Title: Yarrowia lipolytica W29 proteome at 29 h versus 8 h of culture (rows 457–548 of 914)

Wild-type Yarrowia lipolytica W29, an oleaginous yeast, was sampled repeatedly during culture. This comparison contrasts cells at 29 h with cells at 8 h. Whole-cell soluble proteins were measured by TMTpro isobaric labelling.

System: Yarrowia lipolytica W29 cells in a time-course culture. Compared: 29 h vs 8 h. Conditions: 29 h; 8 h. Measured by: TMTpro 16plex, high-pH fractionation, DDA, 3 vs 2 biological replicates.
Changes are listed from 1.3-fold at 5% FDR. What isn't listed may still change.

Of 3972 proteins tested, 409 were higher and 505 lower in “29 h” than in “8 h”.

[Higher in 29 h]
Note:Protein of unknown function (YALI_ATCC20460_B003370.1): 1.5×, 3/3 agree, q=0.04; Note:Similar to ZRG17 Protein ZRG17 (Saccharomyces cerevisiae (strain ATCC 204508 / S288c)) (YALI_ATCC20460_B001010.1): 1.5×, 3/3 agree, q=0.02; Note:Similar to PHB2 Prohibitin-2 (Saccharomyces cerevisiae (strain ATCC 204508 / S288c)) (YALI_ATCC20460_B008270.1): 1.5×, 3/3 agree, q=0.02; Note:Similar to VAC14 Vacuole morphology and inheritance protein 14 (Saccharomyces cerevisiae (strain ATCC 204508 / S288c)) (YALI_ATCC20460_B009230.1): 1.5×, 3/3 agree, q=0.02; Note:Protein of unknown function (YALI_ATCC20460_B001460.1): 1.5×, 3/3 agree, q=0.02; Note:Similar to Adenylate cyclase (Podospora anserina) (YALI_ATCC20460_B007620.1): 1.5×, 3/3 agree, q=0.02; Note:Similar to CHO1 CDP-diacylglycerol--serine O-phosphatidyltransferase (Saccharomyces cerevisiae (strain ATCC 204508 / S288c)) (YALI_ATCC20460_D003490.1): 1.5×, 3/3 agree, q=0.03; Note:Similar to YNL194C Uncharacterized plasma membrane protein YNL194C (Saccharomyces cerevisiae (strain ATCC 204508 / S288c)) (YALI_ATCC20460_F005200.2): 1.5×, 3/3 agree, q=0.02; Note:Protein of unknown function (YALI_ATCC20460_B007950.1): 1.5×, 3/3 agree, q=0.02; Note:Similar to ALG8 Dolichyl pyrophosphate Glc1Man9GlcNAc2 alpha-1,3-glucosyltransferase (Saccharomyces cerevisiae (strain ATCC 204508 / S288c)) (YALI_ATCC20460_A005320.1): 1.5×, 3/3 agree, q=0.03; Note:Similar to ARB_02390 Probable glutamate carboxypeptidase ARB_02390 (Arthroderma benhamiae (strain ATCC MYA-4681 / CBS 112371)) (YALI_ATCC20460_B002020.1): 1.5×, 3/3 agree, q=0.02; Note:Similar to fabG 3-oxoacyl-[acyl-carrier-protein] reductase FabG (Chlamydia trachomatis serovar D (strain ATCC VR-885 / DSM 19411 / UW-3/Cx)) (YALI_ATCC20460_F012350.1): 1.5×, 3/3 agree, q=0.02; Note:Similar to SPBC1703.11 OPA3-like protein (Schizosaccharomyces pombe (strain 972 / ATCC 24843)) (YALI_ATCC20460_F001260.1): 1.5×, 3/3 agree, q=0.02; Note:Similar to PTR_C Peptide transporter PTR_C (Candidozyma auris) (YALI_ATCC20460_D008020.1): 1.5×, 3/3 agree, q=0.05; Note:Similar to KIN4 Serine/threonine-protein kinase KIN4 (Saccharomyces cerevisiae (strain ATCC 204508 / S288c)) (YALI_ATCC20460_C008250.1): 1.5×, 3/3 agree, q=0.02; Note:Similar to GRP2 Putative NADPH-dependent methylglyoxal reductase GRP2 (Candida albicans (strain SC5314 / ATCC MYA-2876)) (YALI_ATCC20460_D005120.1): 1.5×, 3/3 agree, q=0.02; Note:Similar to GAS3 Probable 1,3-beta-glucanosyltransferase GAS3 (Saccharomyces cerevisiae (strain ATCC 204508 / S288c)) (YALI_ATCC20460_A001240.1): 1.5×, 3/3 agree, q=0.01; Note:Similar to VTC4 Vacuolar transporter chaperone complex subunit 4 (Saccharomyces cerevisiae (strain ATCC 204508 / S288c)) (YALI_ATCC20460_C004460.1): 1.5×, 3/3 agree, q=0.01; Note:Similar to GYP5 GTPase-activating protein GYP5 (Eremothecium gossypii (strain ATCC 10895 / CBS 109.51 / FGSC 9923 / NRRL Y-1056)) (YALI_ATCC20460_F007540.1): 1.5×, 3/3 agree, q=0.01; Note:Similar to ENA1 Sodium/potassium exporting P-type ATPase 1 (Schwanniomyces occidentalis) (YALI_ATCC20460_A000390.1): 1.5×, 3/3 agree, q=0.02; Note:Similar to RAC1 Ras-related C3 botulinum toxin substrate 1 (Bos taurus) (rac1): 1.5×, 3/3 agree, q=0.02; Note:Similar to POX3 Acyl-coenzyme A oxidase 3 (Yarrowia lipolytica (strain CLIB 122 / E 150)) (ACO5): 1.5×, 3/3 agree, q=0.02; Note:Protein of unknown function (YALI_ATCC20460_B009380.1): 1.5×, 3/3 agree, q=0.02; Note:Similar to kap2 Probable cell surface ferric reductase kap2 (Aspergillus oryzae (strain ATCC 42149 / RIB 40)) (YALI_ATCC20460_F010210.1): 1.5×, 3/3 agree, q=0.02; Note:Similar to CIS3 Cell wall mannoprotein CIS3 (Saccharomyces cerevisiae (strain AWRI1631)) (YALI_ATCC20460_B008190.1): 1.5×, 3/3 agree, q=0.02; Note:Protein of unknown function (YALI_ATCC20460_D003280.1): 1.5×, 3/3 agree, q=0.02; Note:Similar to mpo1 2-hydroxy-palmitic acid dioxygenase mpo1 (Schizosaccharomyces pombe (strain 972 / ATCC 24843)) (YALI_ATCC20460_E014470.1): 1.5×, 3/3 agree, q=0.02.
Note:Protein of unknown function (YALI_ATCC20460_F004900.1): 1.5×, 3/3 agree, q=0.02; Note:Similar to CIMG_00151 Putative 4-hydroxy-2-oxoglutarate aldolase, mitochondrial (Coccidioides immitis (strain RS)) (YALI_ATCC20460_B009420.1): 1.5×, 3/3 agree, q=0.02; Note:Similar to HEM12 Uroporphyrinogen decarboxylase (Saccharomyces cerevisiae (strain ATCC 204508 / S288c)) (YALI_ATCC20460_C000700.1): 1.5×, 3/3 agree, q=0.01; Note:Similar to MCP2 ABC1 family protein MCP2 (Saccharomyces cerevisiae (strain ATCC 204508 / S288c)) (YALI_ATCC20460_B000660.1): 1.5×, 3/3 agree, q=0.03; Note:Protein of unknown function (CWP1): 1.5×, 3/3 agree, q=0.05; Note:Similar to opsB Probable aspartic-type endopeptidase opsB (Aspergillus fumigatus (strain ATCC MYA-4609 / CBS 101355 / FGSC A1100 / Af293)) (YALI_ATCC20460_D004430.1): 1.5×, 3/3 agree, q=0.02; Note:Similar to rhoC GTP-binding protein rhoC (Emericella nidulans (strain FGSC A4 / ATCC 38163 / CBS 112.46 / NRRL 194 / M139)) (YALI_ATCC20460_B005350.1): 1.5×, 3/3 agree, q=0.03; Note:Similar to CHS2 Chitin synthase 2 (Gibberella zeae (strain ATCC MYA-4620 / CBS 123657 / FGSC 9075 / NRRL 31084 / PH-1)) (YALI_ATCC20460_B006540.1): 1.5×, 3/3 agree, q=0.03; Note:Similar to TSA1B Peroxiredoxin TSA1-B (Candida albicans (strain SC5314 / ATCC MYA-2876)) (YALI_ATCC20460_B006010.1): 1.5×, 3/3 agree, q=0.02; Note:Similar to pmp20 Peroxisomal membrane associated protein 20 (Schizosaccharomyces pombe (strain 972 / ATCC 24843)) (YALI_ATCC20460_C007970.1): 1.5×, 3/3 agree, q=0.02; Note:Similar to SPBPB21E7.04c Probable catechol O-methyltransferase 2 (Schizosaccharomyces pombe (strain 972 / ATCC 24843)) (YALI_ATCC20460_B001250.1): 1.5×, 3/3 agree, q=0.01; Note:Similar to TSC10 3-ketodihydrosphingosine reductase TSC10 (Yarrowia lipolytica (strain CLIB 122 / E 150)) (TSC10): 1.5×, 3/3 agree, q=0.02; Note:Protein of unknown function (YALI_ATCC20460_A000790.1): 1.5×, 3/3 agree, q=0.02; Note:Similar to mug191 Meiotically up-regulated gene 191 protein (Schizosaccharomyces pombe (strain 972 / ATCC 24843)) (YALI_ATCC20460_A006290.1): 1.5×, 3/3 agree, q=0.01; Note:Similar to ATG18 Autophagy-related protein 18 (Yarrowia lipolytica (strain CLIB 122 / E 150)) (YALI_ATCC20460_F011720.1): 1.5×, 3/3 agree, q=0.02; Note:Similar to Ppp1r3c Protein phosphatase 1 regulatory subunit 3C (Mus musculus) (YALI_ATCC20460_B003800.1): 1.5×, 3/3 agree, q=0.04; Note:Similar to hapX bZIP transcription factor hapX (Aspergillus fumigatus (strain ATCC MYA-4609 / CBS 101355 / FGSC A1100 / Af293)) (YALI_ATCC20460_B005180.1): 1.5×, 3/3 agree, q=0.02; Note:Protein of unknown function (YALI_ATCC20460_C003980.1): 1.5×, 3/3 agree, q=0.02; Note:Similar to VNX1 Low affinity vacuolar monovalent cation/H(+) antiporter (Saccharomyces cerevisiae (strain ATCC 204508 / S288c)) (YALI_ATCC20460_D009930.1): 1.5×, 3/3 agree, q=0.02.

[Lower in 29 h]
Note:Similar to GCDH Glutaryl-CoA dehydrogenase, mitochondrial (Bos taurus) (YALI_ATCC20460_F010000.1): 1.6×, 3/3 agree, q=0.01; Note:Similar to CEF3 Elongation factor 3 (Candida albicans (strain SC5314 / ATCC MYA-2876)) (YALI_ATCC20460_E005540.1): 1.6×, 3/3 agree, q=0.009; Note:Protein of unknown function (YALI_ATCC20460_D002920.1): 1.6×, 3/3 agree, q=0.009; Note:Similar to mrpl38 Large ribosomal subunit protein uL14m (Schizosaccharomyces pombe (strain 972 / ATCC 24843)) (YALI_ATCC20460_F007290.1): 1.6×, 3/3 agree, q=0.03; Note:Similar to RPL31 Large ribosomal subunit protein eL31 (Eremothecium gossypii (strain ATCC 10895 / CBS 109.51 / FGSC 9923 / NRRL Y-1056)) (YALI_ATCC20460_E010060.1): 1.6×, 3/3 agree, q=0.006; Note:Similar to SNF7 Vacuolar-sorting protein SNF7 (Yarrowia lipolytica (strain CLIB 122 / E 150)) (SNF7): 1.6×, 3/3 agree, q=0.01; Note:Similar to RPS28B Small ribosomal subunit protein eS28 (Candida albicans (strain SC5314 / ATCC MYA-2876)) (YALI_ATCC20460_C001970.1): 1.6×, 3/3 agree, q=0.02; Note:Similar to TIM21 Mitochondrial import inner membrane translocase subunit TIM21 (Yarrowia lipolytica (strain CLIB 122 / E 150)) (TIM21): 1.6×, 3/3 agree, q=0.02; Note:Similar to LSM4 U6 snRNA-associated Sm-like protein LSm4 (Bos taurus) (LSM4): 1.6×, 3/3 agree, q=0.02; Note:Similar to Rsl1d1 Ribosomal L1 domain-containing protein 1 (Mus musculus) (YALI_ATCC20460_E004180.1): 1.6×, 3/3 agree, q=0.009; Note:Similar to RIB3 3,4-dihydroxy-2-butanone 4-phosphate synthase (Candida albicans (strain SC5314 / ATCC MYA-2876)) (YALI_ATCC20460_B003430.1): 1.6×, 3/3 agree, q=0.01; Note:Similar to GCN20 Protein GCN20 (Saccharomyces cerevisiae (strain ATCC 204508 / S288c)) (YALI_ATCC20460_E001650.1): 1.6×, 3/3 agree, q=0.008; Note:Similar to DPH2 2-(3-amino-3-carboxypropyl)histidine synthase subunit 2 (Yarrowia lipolytica (strain CLIB 122 / E 150)) (DPH2): 1.6×, 3/3 agree, q=0.02; Note:Similar to YML6 Large ribosomal subunit protein uL4m (Saccharomyces cerevisiae (strain ATCC 204508 / S288c)) (YALI_ATCC20460_E008390.1): 1.6×, 3/3 agree, q=0.009; Note:Similar to spe2 S-adenosylmethionine decarboxylase proenzyme (Schizosaccharomyces pombe (strain 972 / ATCC 24843)) (YALI_ATCC20460_E008330.1): 1.6×, 3/3 agree, q=0.01; Note:Similar to ICL1 Isocitrate lyase (Yarrowia lipolytica (strain CLIB 122 / E 150)) (YALI_ATCC20460_C006510.1): 1.6×, 3/3 agree, q=0.01; Note:Protein of unknown function (YALI_ATCC20460_D003930.1): 1.6×, 3/3 agree, q=0.02; Note:Similar to MOT2 General negative regulator of transcription subunit 4 (Saccharomyces cerevisiae (strain ATCC 204508 / S288c)) (YALI_ATCC20460_F000910.1): 1.6×, 3/3 agree, q=0.01; Note:Similar to RPS6 Small ribosomal subunit protein eS6 (Yarrowia lipolytica (strain CLIB 122 / E 150)) (RPS6): 1.6×, 3/3 agree, q=0.008; YALI_ATCC20460_E007100.1: 1.6×, 3/3 agree, q=0.02; Note:Similar to FYV4 Small ribosomal subunit protein mS41 (Yarrowia lipolytica (strain CLIB 122 / E 150)) (FYV4): 1.6×, 3/3 agree, q=0.009; YALI_ATCC20460_C000280.1: 1.6×, 3/3 agree, q=0.02; Note:Similar to BGL2 Glucan 1,3-beta-glucosidase BGL2 (Candida albicans (strain SC5314 / ATCC MYA-2876)) (YALI_ATCC20460_B001410.1): 1.6×, 3/3 agree, q=0.01; Note:Similar to CLU1 Clustered mitochondria protein homolog (Yarrowia lipolytica (strain CLIB 122 / E 150)) (CLU1): 1.6×, 3/3 agree, q=0.008.
Note:Similar to RPL10 Large ribosomal subunit protein uL16 (Saccharomyces cerevisiae (strain ATCC 204508 / S288c)) (YALI_ATCC20460_D005450.1): 1.6×, 3/3 agree, q=0.008; Note:Similar to NMA1 Nicotinamide/nicotinic acid mononucleotide adenylyltransferase 1 (Saccharomyces cerevisiae (strain ATCC 204508 / S288c)) (YALI_ATCC20460_E010440.1): 1.6×, 3/3 agree, q=0.03; Note:Similar to CPY1 Carboxypeptidase Y (Candida albicans) (YALI_ATCC20460_B000550.1): 1.6×, 3/3 agree, q=0.02; Note:Similar to YDR541C Putative uncharacterized oxidoreductase YDR541C (Saccharomyces cerevisiae (strain ATCC 204508 / S288c)) (YALI_ATCC20460_D003650.1): 1.6×, 3/3 agree, q=0.009; Note:Protein of unknown function (YALI_ATCC20460_E012920.1): 1.6×, 3/3 agree, q=0.03; Note:Similar to COX9 Cytochrome c oxidase subunit 9, mitochondrial (Eremothecium gossypii (strain ATCC 10895 / CBS 109.51 / FGSC 9923 / NRRL Y-1056)) (YALI_ATCC20460_F001850.1): 1.6×, 3/3 agree, q=0.04; Note:Similar to Sugct Succinyl-CoA:glutarate CoA-transferase (Mus musculus) (YALI_ATCC20460_D010480.1): 1.6×, 3/3 agree, q=0.01; Note:Similar to PET9 ADP,ATP carrier protein 2 (Saccharomyces cerevisiae (strain ATCC 204508 / S288c)) (AAC2): 1.5×, 3/3 agree, q=0.05; Note:Similar to MRPL7 Large ribosomal subunit protein uL5m (Saccharomyces cerevisiae (strain ATCC 204508 / S288c)) (YALI_ATCC20460_B000760.1): 1.5×, 3/3 agree, q=0.01; Note:Similar to YALI0E27071g Translationally-controlled tumor protein homolog (Yarrowia lipolytica (strain CLIB 122 / E 150)) (YALI_ATCC20460_E011030.1): 1.5×, 3/3 agree, q=0.01; Note:Similar to acu-5 Acetyl-coenzyme A synthetase (Neurospora crassa (strain ATCC 24698 / 74-OR23-1A / CBS 708.71 / DSM 1257 / FGSC 987)) (YALI_ATCC20460_F002570.1): 1.5×, 3/3 agree, q=0.008; Note:Protein of unknown function (YALI_ATCC20460_F008410.1): 1.5×, 3/3 agree, q=0.03; Note:Similar to RSM24 Small ribosomal subunit protein mS35 (Saccharomyces cerevisiae (strain ATCC 204508 / S288c)) (YALI_ATCC20460_D003460.1): 1.5×, 3/3 agree, q=0.01; Note:Similar to NAB2 Nuclear polyadenylated RNA-binding protein NAB2 (Saccharomyces cerevisiae (strain ATCC 204508 / S288c)) (YALI_ATCC20460_E005740.1): 1.5×, 3/3 agree, q=0.02; Note:Similar to LYS1 Homocitrate synthase, mitochondrial (Yarrowia lipolytica (strain CLIB 122 / E 150)) (LYS1): 1.5×, 3/3 agree, q=0.009; Note:Similar to SPCC1739.01 Uncharacterized protein C1739.01 (Schizosaccharomyces pombe (strain 972 / ATCC 24843)) (YALI_ATCC20460_B004920.1): 1.5×, 3/3 agree, q=0.03; Note:Similar to RPS8A Small ribosomal subunit protein eS8A (Saccharomyces cerevisiae (strain ATCC 204508 / S288c)) (YALI_ATCC20460_F010480.1): 1.5×, 3/3 agree, q=0.01; Note:Similar to IMO32 Probable alcohol acetyltransferase (Saccharomyces cerevisiae (strain ATCC 204508 / S288c)) (YALI_ATCC20460_D003440.1): 1.5×, 3/3 agree, q=0.01; Note:Protein of unknown function (YALI_ATCC20460_E006040.1): 1.5×, 3/3 agree, q=0.02; Note:Similar to CWC2 Pre-mRNA-splicing factor CWC2 (Yarrowia lipolytica (strain CLIB 122 / E 150)) (CWC2): 1.5×, 3/3 agree, q=0.04; Note:Protein of unknown function (YALI_ATCC20460_B004170.1): 1.5×, 3/3 agree, q=0.01; Note:Similar to MRPL6 Large ribosomal subunit protein uL6m (Saccharomyces cerevisiae (strain ATCC 204508 / S288c)) (YALI_ATCC20460_F004330.1): 1.5×, 3/3 agree, q=0.01.